## Gnl3l – Guanine nucleotide-binding protein-like 3-like protein in Mus musculus [Q6PGG6]

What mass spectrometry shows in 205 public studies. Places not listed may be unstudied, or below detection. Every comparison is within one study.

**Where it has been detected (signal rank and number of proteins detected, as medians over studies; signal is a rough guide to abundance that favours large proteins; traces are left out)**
  Neuro-2a cells — rank 1500 of 6900 (3 studies, 1200 to 1600)
  embryonic stem cells — rank 1600 of 5100 (22 studies, middle half 1100 to 2100)
  mast cells — rank 1900 of 6600 (1 study)
  Pfa1 cells — rank 1500 of 4100 (1 study)
  embryo — rank 1900 of 5700 (1 study)
  embryo head — rank 2200 of 7400 (1 study)
  naive CD4+ T cells — rank 1800 of 4500 (1 study)
  primary neurons — rank 2600 of 9200 (1 study)
  neural stem cells — rank 2200 of 6200 (2 studies, 1200 to 3100)
  pluripotent stem cells — rank 2300 of 7000 (1 study)
  gastruloids — rank 2000 of 5000 (1 study)
  Ba/F3 cells — rank 2000 of 4900 (3 studies, 1900 to 2200)
  preCFU-E bone marrow progenitors — rank 1900 of 4400 (1 study)
  B16-F10 cells — rank 2500 of 7400 (1 study)
  BMA3.1A7 cells — rank 2200 of 5500 (1 study)
  CGR8 cells — rank 2300 of 6000 (1 study)
  cortical neurons (Mus musculus with West Nile virus) — rank 2100 of 4800 (1 study)
  activated CD4+ T cells — rank 2100 of 4600 (2 studies, 1900 to 2300)
  activated B cells — rank 2700 of 7800 (2 studies, 2500 to 2900)
  CD8+ T cells — rank 2600 of 6800 (11 studies, middle half 2200 to 3100)
  head — rank 2500 of 5800 (1 study)
  colon — rank 3100 of 8700 (2 studies, 1800 to 4300)
  KP-1 cells — rank 2000 of 3600 (1 study)
  LLC cells — rank 2500 of 5500 (1 study)
  pre-B cells — rank 1900 of 3100 (1 study)
  blood progenitor cells — rank 3100 of 8300 (1 study)
  pancreatic cancer organoids — rank 2400 of 5100 (1 study)
  B cells — rank 2800 of 6800 (2 studies, 2200 to 3500)
  ML-1 cells — rank 2900 of 7000 (1 study)
  C2C12 cells — rank 3100 of 7200 (1 study)
  forebrain excitatory neurons — rank 2500 of 4700 (1 study)
  colon epithelial cells — rank 2900 of 6200 (2 studies, 2600 to 3200)
  embryonic fibroblasts — rank 3000 of 6600 (14 studies, middle half 2700 to 4100)
  cytotoxic T cells — rank 3100 of 6600 (5 studies, 2700 to 3500)
  muscle stem cells — rank 3100 of 6900 (1 study)
  J774A.1 cells — rank 3000 of 5900 (1 study)
  tenocytes — rank 3100 of 6200 (1 study)
  anterior presomitic mesoderm — rank 3400 of 7500 (1 study)
  cortical neurons — rank 3000 of 5800 (6 studies, 2700 to 4300)
  RAW264.7 cells — rank 3000 of 5700 (2 studies, 2800 to 3200)
  hematopoietic progenitor cells — rank 3200 of 6600 (1 study)
  BV-2 cells — rank 3100 of 6200 (3 studies, 1900 to 4700)
  somites — rank 3500 of 7500 (1 study)
  spinal cord neural stem cells — rank 3000 of 5400 (1 study)
  NIH-3T3 cells — rank 3200 of 6200 (4 studies, 2300 to 3900)
  preMegE bone marrow progenitors — rank 2600 of 4200 (1 study)
  immortalized bone marrow-derived macrophages — rank 3100 of 5700 (2 studies, 2700 to 3500)
  posterior presomitic mesoderm — rank 3500 of 7400 (1 study)
  retinal progenitor cells — rank 2800 of 4700 (1 study)
  striatum — rank 3900 of 8800 (1 study)
  inhibitory forebrain neurons — rank 2500 of 3800 (1 study)
  microglia — rank 2900 of 4700 (2 studies, 1500 to 4300)
  KPK cells — rank 2600 of 3700 (1 study)
  lymph node T cells — rank 3500 of 7000 (1 study)
  NSC-34 cells — rank 3400 of 6300 (1 study)
  pancreatic islets — rank 4000 of 8500 (2 studies, 3100 to 4900)
  neocortex — rank 3200 of 5100 (1 study)
  pancreatic epithelial cells — rank 3200 of 5400 (1 study)
  lung adenocarcinoma cells — rank 3300 of 5500 (1 study)
  glomeruli — rank 4400 of 9700 (1 study)
  astrocytes — rank 3700 of 6800 (2 studies, 3300 to 4100)
  CD4+ T cells — rank 3800 of 7100 (5 studies, 2800 to 4500)
  IMG microglial cells — rank 4000 of 7700 (2 studies, 3900 to 4100)
  MEF cells — rank 3300 of 5100 (1 study)
  natural killer cells — rank 3200 of 4600 (1 study)
  E0771 cells — rank 3600 of 6000 (1 study)
  Hoxb8 progenitor cells — rank 3200 of 4800 (1 study)
  MutuDC cells — rank 3800 of 6400 (1 study)
  spinal cord stem cell cultures — rank 4200 of 7700 (1 study)
  T cells — rank 3900 of 6800 (2 studies, 3600 to 4300)
  N9 microglia — rank 3800 of 6300 (1 study)
  brain — rank 4400 of 8300 (5 studies, 4100 to 4800)
  mIMCD3 cells — rank 3600 of 5400 (1 study)
  hepatocytes — rank 4300 of 7700 (2 studies, 3400 to 5200)
  LM3 cells — rank 3700 of 5800 (1 study)
  femur — rank 3900 of 6200 (1 study)
  retina — rank 3800 of 6100 (5 studies, 2800 to 3900)
  γδT17 cells — rank 3900 of 6100 (1 study)
  hippocampal neurons — rank 4300 of 7300 (2 studies, 4000 to 4600)
  spermatogonia — rank 3900 of 5900 (2 studies, 2700 to 5000)
  Th2 cells — rank 4300 of 7200 (1 study)
  glomerulus — rank 4000 of 6300 (3 studies, 3800 to 5100)
  thymus — rank 4500 of 7900 (2 studies, 3800 to 5200)
  pelvis — rank 4000 of 6100 (1 study)
  forearm bone — rank 4200 of 6400 (1 study)
  primary myoblasts — rank 4100 of 6000 (1 study)
  liver — rank 4500 of 7400 (8 studies, middle half 4200 to 4900)
  Hepa 1-6 cells — rank 4700 of 7800 (1 study)
  kidney — rank 4800 of 8200 (2 studies, 3800 to 5900)
  cerebral cortex — rank 5000 of 8600 (1 study)
  cerebellum — rank 4500 of 6900 (3 studies, 3700 to 4800)
  lung — rank 5300 of 9700 (1 study)
  MH22a cells — rank 4300 of 6300 (1 study)
  pancreas — rank 4900 of 7900 (1 study)
  kidney tubules — rank 4600 of 6600 (1 study)
  spleen — rank 5200 of 8300 (3 studies, 2100 to 5400)
  hippocampus — rank 5000 of 7700 (3 studies, 4900 to 5200)
  thalamus — rank 5400 of 8800 (1 study)
  fibroblasts — rank 5300 of 7900 (1 study)
  bone marrow-derived macrophages — rank 5300 of 7800 (1 study)
  podocytes — rank 5200 of 7400 (1 study)
  MIN6 cells — rank 5500 of 8300 (1 study)
  hepatoma cells — rank 5700 of 8600 (1 study)
  kidney glomerulus — rank 6000 of 8800 (1 study)

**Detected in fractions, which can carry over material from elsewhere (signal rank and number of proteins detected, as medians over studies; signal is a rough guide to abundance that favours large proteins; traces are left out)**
  embryonic stem cells, mitotic chromosomes — rank 530 of 3100 (1 study)
  brain, pericentric heterochromatin — rank 550 of 2800 (1 study)
  embryonic stem cells, chromatin — rank 640 of 3500 (5 studies, 520 to 1100)
  embryonic stem cells, nucleus — rank 940 of 6700 (1 study)
  early differentiated embryonic stem cells, chromatin — rank 940 of 4200 (1 study)
  pluripotent stem cells, chromatin — rank 1200 of 5600 (1 study)
  epiblast stem cells, chromatin — rank 1100 of 4000 (1 study)
  mesothelial cells, membranes — rank 1100 of 3700 (1 study)

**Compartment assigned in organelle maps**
  nucleus — liver, RAW264.7 cells

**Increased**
  primary B cells from mouse lymph nodes, activated in culture | LPS + IL-4 stimulation vs naive | 2.4x (n=3)
  primary B cells from mouse lymph nodes | activated vs naive | 3.4x (n=3)
  CD19+ B cells sorted from lymph nodes of adult C57BL/6 mice | LPS and IL-4 (24 h) vs naive | 2x (n=3)
  splenic CD23+ B cells from mice, purified and stimulated in vitro | TLR9 ligand added vs none, in wild-type B cells stimulated with anti-IgM and anti-CD40 | 1.5x (n=4)
  splenic CD23+ B cells from mice, purified and stimulated in vitro | TLR9 ligand added vs none, in Rock1 knockout B cells stimulated with anti-IgM and anti-CD40 | 1.4x (n=4)
  B cells purified from lymph nodes of adult C57BL/6 mice | anti-IgM + anti-CD40 (40 h) vs naive | 1.7x (n=3)
  B cells purified from lymph nodes of adult C57BL/6 mice | anti-IgM + IL-4 (40 h) vs naive | 1.5x (n=3)
  primary CD4+ T cells from mice transduced with an empty vector | CD3/CD28 activation for 24 h vs non-stimulated, empty vector | 1.9x (n=4)
  primary CD4+ T cells from mice transduced with an empty vector | CD3/CD28 activation for 48 h vs non-stimulated, empty vector | 1.9x (n=4)
  CD8 T cells from spleen of mice | Ant2 knockout vs wild type | quantified only in Ant2 knockout (n=5)
  CD8+ T cells from wild-type mice | CD3/CD28 stimulation for 48 h vs not stimulated, Foxk1 knockout | 2.5x (n=4)
  mouse embryonic fibroblasts and early iPSC colonies during reprogramming with Yamanaka factors | day 3 vs day 0 of reprogramming, CYLD-deficient | 1.6x (n=3)
  mouse E14Tg2a embryonic stem cells | serum/LIF steady state vs 2iL ground state | 1.6x (n=3)
  mouse E14Tg2a embryonic stem cells | 2iL to serum/LIF for 3 days vs 2iL | 1.8x (n=3)
  mouse E14Tg2a embryonic stem cells | 2iL to serum/LIF for 7 days vs 2iL | 1.6x (n=3)
  epiblast-like cells differentiated for 48 h from mouse J1 embryonic stem cells vs naive mouse J1 embryonic stem cells cultured in 2i/LIF | epiblast-like cells (48 h differentiation) vs naive embryonic stem cells, both wild type | 1.6x (n=3)
  RNA-crosslinked protein interface fraction (OOPS) of mouse iKras pancreatic ductal adenocarcinoma cells | Kras G12D induction (doxycycline 24 h) vs uninduced | 1.7x (n=6)
  immortalized mouse macrophages (wild type) | LPS (6 h) vs untreated | 2x (n=3)
  immortalized mouse macrophages (wild type) | LPS (24 h) vs untreated | 1.9x (n=3)
  immortalized mouse macrophages with CRISPR MARCKS knockout | LPS (6 h) vs untreated, in MARCKS knockout cells | 2x (n=3)
  immortalized mouse macrophages with CRISPR MARCKS knockout | LPS (24 h) vs untreated, in MARCKS knockout cells | 2.5x (n=3)
  intestinal epithelial cells isolated from the colon of mice | wild-type Citrobacter rodentium infection vs uninfected | 1.4x (n=2)
  liver of mice | liver-specific Lonp1 knockout vs wild type | 2.3x (n=3)
  whole lung of C57BL/6 mice | old (24 months) vs young (3 months) | quantified only in old (n=4)
  sorted male germ cells from mouse testis | zygotene vs leptotene spermatocytes | 2.5x (n=3)

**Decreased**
  primary B cells from mouse lymph nodes, activated in culture | rapamycin vs no rapamycin, both with anti-IgM + anti-CD40 + IL-4 | 1.9x (n=3)
  in vitro activated cytotoxic T lymphocytes from mouse, maintained in IL-2 | cycloheximide vs none, during 4.5 h anti-CD3 restimulation, wild type | 2.2x (n=4)
  in vitro activated cytotoxic T lymphocytes from mouse, maintained in IL-2 | cycloheximide vs none, during 4.5 h anti-CD3 restimulation, Usp30 knockout | 2.1x (n=4)
  mouse embryonic fibroblasts with wild-type eIF2α (S/S) | 200 nM halofuginone (5 h) vs untreated, in eIF2α S/S cells | 1.8x (n=2)
  mouse embryonic fibroblasts with non-phosphorylatable eIF2α (S51A, A/A) | 200 nM halofuginone (5 h) vs untreated, in eIF2α A/A cells | 1.6x (n=2)
  immortalized mouse embryonic fibroblasts | Clpp knockout plus Lonp1 knockdown vs control | 1.6x (n=3)
  mouse embryonic stem cell-derived gastruloids | 96 h vs 0 h | 1.7x (n=3)
  mouse embryonic stem cell-derived gastruloids | 120 h vs 0 h | 1.8x (n=3)
  quiescent primary lung fibroblasts from mice, grown to confluence in culture | 450 mOsm/l medium vs 350 mOsm/l control, both at 37 °C | 1.4x (n=2)
  quiescent primary lung fibroblasts from mice, grown to confluence in culture | 32 °C vs 37 °C, both in 350 mOsm/l medium | 1.4x (n=2)
  cultured primary mouse mast cells | IgE and IL-4 vs untreated | quantified only in untreated (n=4)
  cultured primary mouse mast cells | IL-4 and IL-33 vs untreated | 2.1x (n=4)
  cultured primary mouse mast cells | IgE, IL-4 and IL-33 vs untreated | 4x (n=4)
  MutuDC dendritic cell line from mouse | CpG vs mock | 2.2x (n=3)
  sorted male germ cells from mouse testis | early pachytene vs zygotene spermatocytes | 2.4x (n=3)

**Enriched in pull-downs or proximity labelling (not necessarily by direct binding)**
  anti-HA pull-downs from mouse B3 pre-B cells | HA-IKZF1 wild-type pull-down vs control cells pull-down | 60x (n=3)
  brain tissue of wild-type and R6/2 Huntington's disease model mice, co-immunoprecipitation | anti-RBM5 rabbit antibody pull-down vs no-antibody control, wild type | quantified only in WT RBM5 rabbit Ab (n=4)
  anti-FLAG pull-downs from Eif4a2-knockout mouse embryonic stem cells | FLAG-Eif4a2 PTC pull-down vs empty FLAG vector | 2.7x (n=3)
  anti-TET1 ChIP-MS pull-downs from mouse embryonic stem cells grown in serum plus LIF | TET1 pull-down from wild-type cells vs Tet1 knockout cells | 5.7x (n=3)
  control-antibody and anti-ESRRB chromatin immunoprecipitates from crosslinked mouse E14 embryonic stem cells | anti-ESRRB IP vs control antibody IP, asynchronous cells | quantified only in Asyn ESRRB IP (n=3)
  anti-GFP pull-downs from nuclear extracts of mouse E14 embryonic stem cells | SPIC-GFP pull-down vs wild-type control pull-down, 2i inhibitors and LIF for 3 days | 3.1x (n=3)

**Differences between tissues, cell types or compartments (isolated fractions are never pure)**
  Mus musculus brain | pericentric heterochromatin vs whole nuclei, brain | 16x higher (n=3)
  FACS-sorted cells from mouse embryonic stem cell-derived gastruloids | BFP-positive vs reporter-negative cells | 1.6x higher (n=3)
  Mus musculus | kidney vs brain | 1.4x lower (n=2)
  Mus musculus | liver vs brain | 1.6x lower (n=2)
  Mus musculus | preCFU-E vs preMegE, both wild type | 1.9x higher (n=3)

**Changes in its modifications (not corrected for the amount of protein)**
  S538 phosphorylation (Q6PGG6): Erk1-knockout, Erk2-null mouse embryonic stem cells expressing analogue-sensitive Erk2 Q103A and inducible cRAF-ErT2 | 4OHT induction of cRAF-ErT2 (2 h) vs non-induced, both with DMSO | 2x higher (n=3)
  S571 phosphorylation (Q6PGG6): mouse NMuMG mammary epithelial cells stably expressing the indicated construct | Fgfr2 lacking exon 18 vs full-length Fgfr2 | 1.7x higher (n=4)